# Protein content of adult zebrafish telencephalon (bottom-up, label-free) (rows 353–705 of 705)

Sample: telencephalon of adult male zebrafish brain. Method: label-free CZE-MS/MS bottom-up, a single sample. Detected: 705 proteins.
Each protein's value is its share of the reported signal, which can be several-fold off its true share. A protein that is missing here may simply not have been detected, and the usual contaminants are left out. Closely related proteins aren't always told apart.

| rank | gene name | name | share (%) |
| --- | --- | --- | --- |
| 353 | fabp3 | Fatty acid-binding protein 3, muscle and heart | 0.04 |
| 354 | impa1 | Inositol-1-monophosphatase | 0.04 |
| 355 | crmp1 | Dihydropyrimidinase-related protein 1 isoform X1 | 0.04 |
| 356 | cox7a2l | Cytochrome c oxidase subunit 7A2-like, mitochondrial | 0.04 |
| 357 | MLC3SM | Myosin light chain alkali, smooth-muscle isoform | 0.039 |
| 358 | rpl23a | 60S ribosomal protein L23a | 0.039 |
| 359 | hspe1 | 10 kDa heat shock protein, mitochondrial isoform 2 | 0.039 |
| 360 | fxyd6 | FXYD domain-containing ion transport regulator | 0.039 |
| 361 | sdha | Succinate dehydrogenase [ubiquinone] flavoprotein subunit, mitochondrial | 0.039 |
| 362 | arhgap1 | Arhgap1 protein | 0.039 |
| 363 | ndufb6 | NADH dehydrogenase [ubiquinone] 1 beta subcomplex subunit 6 | 0.038 |
| 364 | map1aa | Microtubule-associated protein 1A isoform X2 | 0.038 |
| 365 | pea15 | Astrocytic phosphoprotein PEA-15 | 0.038 |
| 366 | gna11b | Guanine nucleotide-binding protein (G protein), alpha 11b (Gq class) | 0.038 |
| 367 | nme2b.1 | Nucleoside diphosphate kinase | 0.038 |
| 368 | rplp1 | 60S acidic ribosomal protein P1 | 0.038 |
| 369 | cox6b2 | Cytochrome c oxidase subunit | 0.038 |
| 370 | gnai2b | Guanine nucleotide binding protein (G protein), alpha inhibiting activity polypeptide 2 | 0.038 |
| 371 | rps18 | Small ribosomal subunit protein uS13 | 0.038 |
| 372 | rps11 | Small ribosomal subunit protein uS17 | 0.038 |
| 373 | krt18 | Keratin, type I cytoskeletal 18 | 0.038 |
| 374 | mdkb | Midkine b | 0.037 |
| 375 | aldh9a1a | 4-trimethylaminobutyraldehyde dehydrogenase A | 0.037 |
| 376 | nefma | Neurofilament medium chain a | 0.037 |
| 377 | camkva | CaM kinase-like vesicle-associated a | 0.037 |
| 378 | pebp1 | Phosphatidylethanolamine binding protein | 0.037 |
| 379 | rpl27a | Large ribosomal subunit protein uL15 | 0.037 |
| 380 | ncana | Neurocan core protein | 0.037 |
| 381 | septin15 | Septin | 0.037 |
| 382 | slc2a3a | Solute carrier family 2, facilitated glucose transporter member 3 isoform X1 | 0.037 |
| 383 | marcksl1a | MARCKS-related protein 1-A | 0.037 |
| 384 | uqcr10 | Complex III subunit 9 | 0.037 |
| 385 | ndufa10 | NADH dehydrogenase [ubiquinone] 1 alpha subcomplex subunit 10, mitochondrial | 0.036 |
| 386 | scamp1 | Secretory carrier-associated membrane protein | 0.036 |
| 387 | glsa | glutaminase | 0.036 |
| 388 | atp1a3b | Sodium/potassium-transporting ATPase subunit alpha | 0.036 |
| 389 | nipsnap2 | Protein NipSnap homolog 2 | 0.036 |
| 390 | uqcrc2b | Cytochrome b-c1 complex subunit 2, mitochondrial | 0.036 |
| 391 | rps23 | Small ribosomal subunit protein uS12 | 0.036 |
| 392 | ndrg3b | Protein NDRG3 isoform X4 | 0.035 |
| 393 | oxct1a | Succinyl-CoA:3-ketoacid-coenzyme A transferase | 0.035 |
| 394 | bsg | Basigin | 0.035 |
| 395 | rpl31 | Large ribosomal subunit protein eL31 | 0.035 |
| 396 | rpl11 | Large ribosomal subunit protein uL5 | 0.035 |
| 397 | gna11a | Gna11 protein | 0.035 |
| 398 | rps3 | DNA-(apurinic or apyrimidinic site) lyase | 0.035 |
| 399 | actc1a | Actin alpha cardiac muscle 1a | 0.035 |
| 400 | cst14a.2 | Cystatin 14a, tandem duplicate 2 | 0.035 |
| 401 | rpl26 | 60S ribosomal protein L26 | 0.035 |
| 402 | rap1b | Ras-related protein Rap-1b | 0.035 |
| 403 | rpl32 | 60S ribosomal protein L32 | 0.035 |
| 404 | rab1ba | Ras-related protein Rab-1B | 0.034 |
| 405 | arhgdia | Arhgdia protein | 0.034 |
| 406 | nckap1 | Nck-associated protein 1 | 0.034 |
| 407 | pip4k2ab | Phosphatidylinositol 5-phosphate 4-kinase type-2 alpha isoform X2 | 0.034 |
| 408 | pdia3 | Protein disulfide-isomerase | 0.034 |
| 409 | ran | GTP-binding nuclear protein Ran | 0.034 |
| 410 | epn1b | Uncharacterized protein LOC792915 | 0.033 |
| 411 | purb | Transcriptional regulator protein Pur-beta | 0.033 |
| 412 | sncb | Beta-synuclein | 0.033 |
| 413 | atp5l | ATP synthase subunit | 0.033 |
| 414 | dync1h1 | Cytoplasmic dynein 1 heavy chain 1 | 0.033 |
| 415 | ckmb | creatine kinase | 0.033 |
| 416 | atp2b2 | Calcium-transporting ATPase | 0.033 |
| 417 | phf24 | PHD finger protein 24 | 0.033 |
| 418 | lypla2 | palmitoyl-protein hydrolase | 0.033 |
| 419 | ndufs6 | NADH dehydrogenase [ubiquinone] iron-sulfur protein 6, mitochondrial | 0.033 |
| 420 | rpl13 | Large ribosomal subunit protein eL13 | 0.033 |
| 421 | mag | Myelin-associated glycoprotein | 0.033 |
| 422 | ndufv1 | NADH dehydrogenase [ubiquinone] flavoprotein 1, mitochondrial | 0.033 |
| 423 | atp2b3a | Calcium-transporting ATPase | 0.033 |
| 424 | yjefn3 | YjeF N-terminal domain-containing 3 | 0.033 |
| 425 | slc25a12 | Calcium-binding mitochondrial carrier protein Aralar1 | 0.032 |
| 426 | rpl22 | 60S ribosomal protein L22 | 0.032 |
| 427 | snap91a | Clathrin coat assembly protein AP180 isoform X5 | 0.032 |
| 428 | anxa13 | Annexin | 0.032 |
| 429 | mtch2 | Mitochondrial carrier homolog 2 isoform X1 | 0.032 |
| 430 | arpc1a | Actin-related protein 2/3 complex subunit | 0.032 |
| 431 | pdxka | Pyridoxal kinase | 0.032 |
| 432 | rpl21 | 60S ribosomal protein L21 | 0.032 |
| 433 | ak5 | Adenylate kinase 5 | 0.032 |
| 434 | cyb5r3 | NADH-cytochrome b5 reductase | 0.032 |
| 435 | dmxl2 | DmX-like protein 2 | 0.031 |
| 436 | slmapb | Sarcolemma associated protein b isoform X1 | 0.031 |
| 437 | hmgb1b | High mobility group box 1b | 0.031 |
| 438 | pfklb | ATP-dependent 6-phosphofructokinase | 0.031 |
| 439 | hspa5 | 78 kDa glucose-regulated protein | 0.031 |
| 440 | rps8 | Small ribosomal subunit protein eS8 | 0.031 |
| 441 | scamp5 | Secretory carrier-associated membrane protein 5 | 0.031 |
| 442 | apom | Apolipoprotein M | 0.031 |
| 443 | prdx6 | Peroxiredoxin-6 | 0.031 |
| 444 | add1 | Alpha-adducin isoform X8 | 0.031 |
| 445 | nars1 | asparagine--tRNA ligase | 0.03 |
| 446 | nme2b.2 | Nucleoside diphosphate kinase | 0.03 |
| 447 | gstm | glutathione transferase | 0.03 |
| 448 | DKEY-238C7.11 | ADP-ribosylation factor | 0.03 |
| 449 | ppm1e | Ca/calmodulin-dependent protein kinase phosphatase-N | 0.03 |
| 450 | tppp2 | Tubulin polymerization-promoting protein family member 2 | 0.03 |
| 451 | atp2a3 | Calcium-transporting ATPase | 0.03 |
| 452 | oxt | Isotocin | 0.029 |
| 453 | uchl3 | Ubiquitin carboxyl-terminal hydrolase | 0.029 |
| 454 | sfxn1 | Sidoreflexin | 0.029 |
| 455 | aldh4a1 | Delta-1-pyrroline-5-carboxylate dehydrogenase, mitochondrial | 0.029 |
| 456 | gmfb | Glia maturation factor | 0.029 |
| 457 | taldo1 | Transaldolase | 0.029 |
| 458 | sh3bgrl3 | SH3 domain binding glutamic acid-rich protein like 3 | 0.028 |
| 459 | srsf1a | Serine/arginine-rich splicing factor 1A | 0.028 |
| 460 | hnrnpabb | Heterogeneous nuclear ribonucleoprotein A/B | 0.028 |
| 461 | rab2a | RAB2A, member RAS oncogene family | 0.028 |
| 462 | ahcy | Adenosylhomocysteinase | 0.028 |
| 463 | eef1b2 | Elongation factor 1-beta | 0.028 |
| 464 | psmd2 | 26S proteasome non-ATPase regulatory subunit 2 | 0.028 |
| 465 | palm1a | Paralemmin | 0.028 |
| 466 | septin5a | Septin | 0.028 |
| 467 | bcat2 | Branched-chain-amino-acid aminotransferase | 0.028 |
| 468 | rplp2 | Large ribosomal subunit protein P2 | 0.028 |
| 469 | pnp6 | Purine nucleoside phosphorylase | 0.027 |
| 470 | rpl18 | 60S ribosomal protein L18 | 0.027 |
| 471 | rps5 | 40S ribosomal protein S5 isoform X1 | 0.027 |
| 472 | vsnl1a | Si:dkey-30j22.11 | 0.027 |
| 473 | ahcyl1 | Adenosylhomocysteinase | 0.027 |
| 474 | h3f3a/zgc:113984 | Histone H3.3 | 0.027 |
| 475 | histh1l1 | Histone H1-like | 0.027 |
| 476 | syncrip | Heterogeneous nuclear ribonucleoprotein Q isoform X3 | 0.027 |
| 477 | rab14 | Ras-related protein Rab-14 | 0.027 |
| 478 | st13 | Hsc70-interacting protein | 0.027 |
| 479 | capzb | F-actin-capping protein subunit beta | 0.027 |
| 480 | ppp3cca | Serine/threonine-protein phosphatase | 0.027 |
| 481 | aclya | ATP-citrate synthase | 0.027 |
| 482 | ncl | Nucleolin | 0.027 |
| 483 | synj1 | phosphoinositide 5-phosphatase | 0.027 |
| 484 | syn2a | Synapsin IIa | 0.027 |
| 485 | map6a | Microtubule-associated protein 6 isoform X5 | 0.027 |
| 486 | idh1 | Isocitrate dehydrogenase | 0.026 |
| 487 | pitpnc1a | Cytoplasmic phosphatidylinositol transfer protein 1 | 0.026 |
| 488 | pgm1 | Phosphoglucomutase-1 | 0.026 |
| 489 | fkbp1ab | peptidylprolyl isomerase | 0.026 |
| 490 | pleca | Plectin isoform X1 | 0.026 |
| 491 | cadpsb | Calcium-dependent secretion activator 1 isoform X4 | 0.026 |
| 492 | dbnlb | Drebrin-like b | 0.026 |
| 493 | nrcama | Neuronal cell adhesion molecule isoform X1 | 0.026 |
| 494 | rps25 | Small ribosomal subunit protein eS25 | 0.025 |
| 495 | c1qbp | Complement component 1 Q subcomponent-binding protein, mitochondrial | 0.025 |
| 496 | acbd7 | Acbd7 protein | 0.025 |
| 497 | btbd17b | BTB/POZ domain-containing protein 17-like isoform X2 | 0.025 |
| 498 | nucks1a | Nuclear casein kinase and cyclin-dependent kinase substrate 1 | 0.025 |
| 499 | cndp1 | Uncharacterized protein LOC619255 precursor | 0.025 |
| 500 | zgc:100918 | Ras-related protein rab7-like | 0.025 |
| 501 | plp1b | DMalpha2b | 0.025 |
| 502 | wu:fb95e10 | Mucin-5AC | 0.025 |
| 503 | ndufa8 | NADH dehydrogenase [ubiquinone] 1 alpha subcomplex subunit 8 | 0.025 |
| 504 | ppp3cb | Serine/threonine-protein phosphatase | 0.025 |
| 505 | zgc:73275 | Vimentin like | 0.025 |
| 506 | prkcab | Protein kinase C | 0.025 |
| 507 | actr2a/actr2b | Actin-related protein 2-A | 0.024 |
| 508 | aars1 | Alanine--tRNA ligase | 0.024 |
| 509 | eef2b | Elongation factor 2b | 0.024 |
| 510 | slc12a5a | Solute carrier family 12 member 5 isoform X3 | 0.024 |
| 511 | mtpn | Myotrophin | 0.024 |
| 512 | map1b | Microtubule-associated protein 1B | 0.024 |
| 513 | pip4k2aa | Phosphatidylinositol 5-phosphate 4-kinase type-2 alpha | 0.024 |
| 514 | vps35 | Vacuolar protein sorting-associated protein 35 | 0.024 |
| 515 | map1lc3a | Microtubule-associated protein 1 light chain 3 alpha | 0.024 |
| 516 | prdx3 | Prdx3 protein | 0.024 |
| 517 | suclg1 | Succinate--CoA ligase | 0.024 |
| 518 | adcyap1b | Adcyap1b protein | 0.024 |
| 519 | srsf3b | Serine and arginine-rich-splicing factor 3b | 0.024 |
| 520 | snx12 | Sorting nexin 12 | 0.024 |
| 521 | camk2g2 | calcium/calmodulin-dependent protein kinase | 0.024 |
| 522 | slc12a5b | Potassium/chloride cotransporter kcc2 | 0.024 |
| 523 | uqcrc2a | Ubiquinol-cytochrome c reductase core protein 2a | 0.024 |
| 524 | ampd2b | AMP deaminase | 0.024 |
| 525 | amph | Amphiphysin | 0.023 |
| 526 | gad2 | Glutamate decarboxylase 2 | 0.023 |
| 527 | cntn1a | Contactin-1a | 0.023 |
| 528 | setb | Protein SET isoform X1 | 0.023 |
| 529 | eef1g | Elongation factor 1-gamma | 0.023 |
| 530 | rpl19 | Large ribosomal subunit protein eL19 | 0.023 |
| 531 | phb2a | Prohibitin | 0.023 |
| 532 | si:dkey-178k16.1 | Band 4.1-like protein 1 | 0.023 |
| 533 | napgb | Gamma-soluble NSF attachment protein | 0.023 |
| 534 | reep5 | Receptor expression-enhancing protein 5 | 0.023 |
| 535 | ap2s1 | AP complex subunit sigma | 0.023 |
| 536 | tmod2 | Tropomodulin-2 | 0.022 |
| 537 | wu:fa96d06 | C-terminal-binding protein 1 isoform X1 | 0.022 |
| 538 | vsnl1b | Visinin-like 1b | 0.022 |
| 539 | hnrnpd | Heterogeneous nuclear ribonucleoprotein D | 0.022 |
| 540 | tuba8l3 | Tubulin alpha chain | 0.022 |
| 541 | rpl28 | Large ribosomal subunit protein eL28 | 0.022 |
| 542 | pgam1a | Phosphoglycerate mutase | 0.022 |
| 543 | puraa | Pur-alpha | 0.021 |
| 544 | zgc:114188 | Small ribosomal subunit protein eS17 | 0.021 |
| 545 | ndufa13 | NADH dehydrogenase [ubiquinone] 1 alpha subcomplex subunit 13 | 0.021 |
| 546 | ogdha | oxoglutarate dehydrogenase (succinyl-transferring) | 0.021 |
| 547 | slc6a1b | Transporter | 0.021 |
| 548 | got2a | Aspartate aminotransferase, mitochondrial | 0.021 |
| 549 | actr1b | Actin related protein 1, centractin | 0.021 |
| 550 | rpl10 | Large ribosomal subunit protein uL16 | 0.021 |
| 551 | hspa4l | Heat shock 70 kDa protein 4L | 0.02 |
| 552 | col1a2 | Collagen alpha-2(I) chain isoform X1 | 0.02 |
| 553 | calb2a | Calretinin | 0.02 |
| 554 | fh | Fumarate hydratase, mitochondrial | 0.02 |
| 555 | rpl12 | Large ribosomal subunit protein uL11 | 0.02 |
| 556 | serbp1a | SERPINE1 mRNA binding protein 1 | 0.02 |
| 557 | alyref | THO complex subunit 4 | 0.02 |
| 558 | ppa1b | inorganic diphosphatase | 0.02 |
| 559 | slc8a2b | Sodium/calcium exchanger 2 isoform b | 0.02 |
| 560 | sumo3/sumo3l/sumo2 | Small ubiquitin-related modifier 3 | 0.02 |
| 561 | pitpnab | Phosphatidylinositol transfer protein alpha isoform | 0.02 |
| 562 | psmb1 | Proteasome subunit beta type-1 | 0.02 |
| 563 | ndufs2 | NADH dehydrogenase [ubiquinone] iron-sulfur protein 2, mitochondrial | 0.02 |
| 564 | zgc:123103 | Zgc:123103 | 0.019 |
| 565 | si:dkey-28b4.8 | Calcium-transporting ATPase | 0.019 |
| 566 | cpt1aa | carnitine O-palmitoyltransferase | 0.019 |
| 567 | rpl3 | 60S ribosomal protein L3 | 0.019 |
| 568 | gad1b | Glutamate decarboxylase 1 isoform X2 | 0.019 |
| 569 | cldnk | Claudin | 0.019 |
| 570 | ndufc2 | NADH dehydrogenase [ubiquinone] 1 subunit C2 | 0.018 |
| 571 | rpl7a | 60S ribosomal protein L7a | 0.018 |
| 572 | rps12 | 40S ribosomal protein S12 | 0.018 |
| 573 | tspan7b | Tetraspanin | 0.018 |
| 574 | acat1 | Acetyl-CoA acetyltransferase, mitochondrial | 0.018 |
| 575 | actr3 | ARP3 actin-related protein 3-like protein | 0.018 |
| 576 | ndufs1 | NADH-ubiquinone oxidoreductase 75 kDa subunit, mitochondrial | 0.018 |
| 577 | shmt2 | glycine hydroxymethyltransferase | 0.018 |
| 578 | LOC100001114 | Microtubule-associated protein | 0.018 |
| 579 | rbm4.3 | RNA-binding motif protein 4.3 | 0.018 |
| 580 | cct4 | T-complex protein 1 subunit delta | 0.018 |
| 581 | tufm | Elongation factor Tu | 0.018 |
| 582 | gnao1b | Guanine nucleotide-binding protein (G protein), alpha-activating activity polypeptide O, b | 0.018 |
| 583 | ilf3 | Interleukin enhancer-binding factor 3 homolog | 0.017 |
| 584 | nsfl1c | NSFL1 cofactor p47 | 0.017 |
| 585 | rps26l | 40S ribosomal protein S26 | 0.017 |
| 586 | dbn1 | Drebrin isoform X6 | 0.017 |
| 587 | cplx3b | Complexin 3b | 0.017 |
| 588 | cpe | Carboxypeptidase E | 0.017 |
| 589 | phyhipl | Phytanoyl-CoA hydroxylase-interacting protein-like | 0.017 |
| 590 | ndufa2 | NADH dehydrogenase [ubiquinone] 1 alpha subcomplex subunit 2 | 0.017 |
| 591 | rps13 | Small ribosomal subunit protein uS15 | 0.017 |
| 592 | rbbp9 | Hydrolase RBBP9 | 0.017 |
| 593 | anxa2a | Annexin | 0.017 |
| 594 | TXN | Thioredoxin | 0.017 |
| 595 | ppp1cb | Serine/threonine-protein phosphatase | 0.017 |
| 596 | ranbp1 | RAN-binding protein 1 | 0.017 |
| 597 | nova1 | Neuro-oncological ventral antigen 1 isoform X1 | 0.016 |
| 598 | mao | Amine oxidase [flavin-containing] | 0.016 |
| 599 | cpne2 | Copine II | 0.016 |
| 600 | ppfia3 | Liprin-alpha-3 isoform X2 | 0.016 |
| 601 | rps14 | 40S ribosomal protein S14 | 0.016 |
| 602 | hmgn6 | High mobility group nucleosome-binding domain 6 | 0.016 |
| 603 | prkar2aa | Protein kinase, cAMP-dependent, regulatory, type II, alpha A | 0.016 |
| 604 | aldh6a1 | Aldehyde dehydrogenase 6 family, member A1 | 0.016 |
| 605 | aldh2.1 | Aldehyde dehydrogenase 2 | 0.016 |
| 606 | sv2bb | Synaptic vesicle glycoprotein 2B | 0.016 |
| 607 | prkcbb | Protein kinase C beta type | 0.015 |
| 608 | hnrnpdl | Heterogeneous nuclear ribonucleoprotein D-like isoform X2 | 0.015 |
| 609 | si:ch211-113a14.18 | Histone H1-like | 0.015 |
| 610 | mink1 | Misshapen-like kinase 1 isoform X8 | 0.015 |
| 611 | fam49al | Family with sequence similarity 49 member A,-like | 0.015 |
| 612 | rps3a | Small ribosomal subunit protein eS1 | 0.015 |
| 613 | cct6a | Chaperonin-containing TCP1, subunit 6A (zeta 1) | 0.015 |
| 614 | slc17a6b | Vesicular glutamate transporter 2.1 | 0.015 |
| 615 | usp5 | Ubiquitin carboxyl-terminal hydrolase | 0.015 |
| 616 | zgc:86898 | Mitochondrial 2-oxoglutarate/malate carrier protein | 0.015 |
| 617 | mri1 | Methylthioribose-1-phosphate isomerase | 0.014 |
| 618 | proza | Protein Z, vitamin K-dependent plasma glycoprotein a | 0.014 |
| 619 | phpt1 | 14 kDa phosphohistidine phosphatase | 0.014 |
| 620 | dctn2 | Dynactin subunit 2 | 0.014 |
| 621 | aldoca | Fructose-bisphosphate aldolase C-A | 0.014 |
| 622 | apcs | Pentraxin family member | 0.014 |
| 623 | penkb | Preproenkephalin | 0.014 |
| 624 | eif4h | Eukaryotic translation initiation factor 4H | 0.014 |
| 625 | si:ch211-222l21.1 | Prothymosin alpha | 0.014 |
| 626 | LOC100006895 | Alpha-2-macroglobulin-like | 0.013 |
| 627 | abat | 4-aminobutyrate aminotransferase, mitochondrial | 0.013 |
| 628 | psmb5 | Proteasome subunit beta | 0.013 |
| 629 | pfn2b | Profilin | 0.013 |
| 630 | elavl4 | ELAV-like protein 4 | 0.013 |
| 631 | mbpb | Myelin basic protein | 0.013 |
| 632 | sucla2 | Succinate--CoA ligase | 0.013 |
| 633 | rpl36a | Large ribosomal subunit protein eL42 | 0.013 |
| 634 | mapre2 | Microtubule-associated protein RP/EB family member 2 isoform X1 | 0.013 |
| 635 | psap | Prosaposin isoform X1 | 0.013 |
| 636 | pdcd6ip | Programmed cell death 6-interacting protein | 0.013 |
| 637 | ndufs8a | NADH dehydrogenase [ubiquinone] iron-sulfur protein 8, mitochondrial | 0.013 |
| 638 | qdpra | Qdpra protein | 0.012 |
| 639 | cct8 | T-complex protein 1 subunit theta | 0.012 |
| 640 | sec22bb | Vesicle-trafficking protein SEC22b-B | 0.012 |
| 641 | ndufb4 | NADH dehydrogenase [ubiquinone] 1 beta subcomplex subunit 4 | 0.012 |
| 642 | slc4a4a | Anion exchange protein | 0.012 |
| 643 | arpc4 | Actin-related protein 2/3 complex subunit 4 | 0.012 |
| 644 | hspa4b | Heat shock 70 kDa protein 4 | 0.012 |
| 645 | hsd17b10 | 3-hydroxyacyl-CoA dehydrogenase type-2 | 0.012 |
| 646 | dlg3 | Disks large homolog 3 isoform X2 | 0.012 |
| 647 | rpl24 | Large ribosomal subunit protein eL24 | 0.012 |
| 648 | wnt10a | Protein Wnt-10a | 0.011 |
| 649 | ahsg1 | Alpha-2-HS-glycoprotein precursor | 0.011 |
| 650 | sars1 | Serine--tRNA ligase, cytoplasmic | 0.011 |
| 651 | si:ch211-286c4.6 | CD59 glycoprotein isoform X1 | 0.011 |
| 652 | LOC798868 | Cytoplasmic dynein 1 intermediate chain 1-like | 0.011 |
| 653 | pvrl2l | Poliovirus receptor-related 2 like isoform X2 | 0.011 |
| 654 | phb | Prohibitin | 0.011 |
| 655 | npepps | Aminopeptidase | 0.011 |
| 656 | hadhb | Hydroxyacyl-Coenzyme A dehydrogenase/3-ketoacyl-Coenzyme A thiolase/enoyl-Coenzyme A hydratase (Trifunctional protein), beta subunit | 0.011 |
| 657 | me2 | Malic enzyme | 0.011 |
| 658 | cct2 | T-complex protein 1 subunit beta | 0.011 |
| 659 | actba | Actin, cytoplasmic 1 | 0.01 |
| 660 | cand1 | Cullin-associated NEDD8-dissociated protein 1 | 0.01 |
| 661 | dynlrb1 | Dynein light chain roadblock | 0.01 |
| 662 | p4hb | Protein disulfide-isomerase | 0.0097 |
| 663 | rpl30 | Large ribosomal subunit protein eL30 | 0.0093 |
| 664 | grm2b | Glutamate receptor, metabotropic 2b | 0.0092 |
| 665 | gnaz | Guanine nucleotide binding protein (G protein), alpha z polypeptide | 0.0091 |
| 666 | ahsg2 | Alpha-2-HS-glycoprotein 2 | 0.0091 |
| 667 | cspg5b | Chondroitin sulfate proteoglycan 5 (Neuroglycan C) precursor | 0.009 |
| 668 | l1cama | Neural cell adhesion molecule L1.2 isoform X2 | 0.009 |
| 669 | myh11a | Myosin-11 isoform X2 | 0.009 |
| 670 | atp6v1d | V-type proton ATPase subunit D | 0.0089 |
| 671 | cbr1 | carbonyl reductase (NADPH) | 0.0089 |
| 672 | scamp3 | Secretory carrier-associated membrane protein | 0.0085 |
| 673 | caskin1 | Caskin-1 isoform X11 | 0.0084 |
| 674 | zgc:86647 | Isocitrate dehydrogenase | 0.0082 |
| 675 | glsb | glutaminase | 0.0081 |
| 676 | gnb2l1 | Small ribosomal subunit protein RACK1 | 0.0077 |
| 677 | pcxa | Pyruvate carboxylase | 0.0072 |
| 678 | hspa9 | Stress-70 protein, mitochondrial | 0.007 |
| 679 | gnb5a/gnb5b | Guanine nucleotide-binding protein subunit beta-5a | 0.0069 |
| 680 | immt | MICOS complex subunit MIC60 | 0.0069 |
| 681 | sod2 | Superoxide dismutase | 0.0068 |
| 682 | srsf5a | Serine and arginine-rich-splicing factor 5a | 0.0066 |
| 683 | cdc37 | Hsp90 co-chaperone Cdc37 | 0.0065 |
| 684 | myh10 | Myosin-10 isoform X6 | 0.0065 |
| 685 | ogt.1 | UDP-N-acetylglucosamine--peptide N-acetylglucosaminyltransferase 110 kDa subunit | 0.0064 |
| 686 | esd | S-formylglutathione hydrolase | 0.006 |
| 687 | hnrnpul1l | Heterogeneous nuclear ribonucleoprotein U-like protein 1 isoform X1 | 0.0059 |
| 688 | hnrnpm | Heterogeneous nuclear ribonucleoprotein M isoform X3 | 0.0059 |
| 689 | ndufa9a | NADH dehydrogenase [ubiquinone] 1 alpha subcomplex subunit 9, mitochondrial | 0.0057 |
| 690 | c9 | Complement component 9 | 0.0055 |
| 691 | lmnb2 | Lamin-B2 | 0.0054 |
| 692 | ndufs3 | NADH dehydrogenase [ubiquinone] iron-sulfur protein 3, mitochondrial | 0.0053 |
| 693 | ppp1cc | Serine/threonine-protein phosphatase | 0.0052 |
| 694 | nefmb | Neurofilament medium chain b | 0.0046 |
| 695 | syngap1a | Ras/Rap GTPase-activating protein SynGAP isoform X4 | 0.0045 |
| 696 | pcmt | Protein-L-isoaspartate(D-aspartate) O-methyltransferase | 0.0045 |
| 697 | psmc6 | 26S protease regulatory subunit 10B | 0.0043 |
| 698 | slc32a1 | Solute carrier family 32 (GABA vesicular transporter), member 1 | 0.0043 |
| 699 | tcp1 | T-complex protein 1 subunit alpha | 0.0038 |
| 700 | ppp1caa | Serine/threonine-protein phosphatase | 0.0037 |
| 701 | tomm70a | Mitochondrial import receptor subunit TOM70 | 0.0036 |
| 702 | akap8l | A-kinase anchor protein 8-like isoform X1 | 0.0033 |
| 703 | hadhab | enoyl-CoA hydratase | 0.0033 |
| 704 | si:ch211-137a8.4 | Myb-like protein X | 0.0026 |
| 705 | cldn19 | Claudin | 0.0019 |